**hid-1 (HID-1) in Caenorhabditis elegans [G5EG65]**

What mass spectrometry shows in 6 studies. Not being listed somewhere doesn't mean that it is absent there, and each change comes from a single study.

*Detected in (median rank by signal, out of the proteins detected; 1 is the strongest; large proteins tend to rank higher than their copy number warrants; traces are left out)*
larva [rank 2300 of 3300 (1 study)]
whole animal [rank 3300 of 6000 (1 study)]
whole organism [rank 3400 of 5300 (1 study)]
young adult [rank 3400 of 5200 (2 studies, 3200 to 3500)]

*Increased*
day 6 vs day 0, wild type [insoluble protein aggregates from Caenorhabditis elegans]: 1.8× (n=3)